## Yersinia pestis rplK (Large ribosomal subunit protein uL11)

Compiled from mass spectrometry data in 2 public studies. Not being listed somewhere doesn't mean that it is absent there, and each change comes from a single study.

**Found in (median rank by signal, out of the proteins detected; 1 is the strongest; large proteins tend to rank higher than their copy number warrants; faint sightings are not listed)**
- cultured cells | no. 160 of 1600 (1 study)
- flea proventriculus (Yersinia pestis with Xenopsylla cheopis) | no. 410 of 1300 (1 study)

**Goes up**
- hdfR deletion vs wild type, grown at 37 °C [Yersinia pestis KIM10+ grown in LB broth at 37 °C to mid-exponential phase]: 2.1x (n=5)

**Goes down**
- hdfR deletion vs wild type, grown at 21 °C [Yersinia pestis KIM10+ grown in LB broth at 21 °C to mid-exponential phase]: 1.9x (n=5)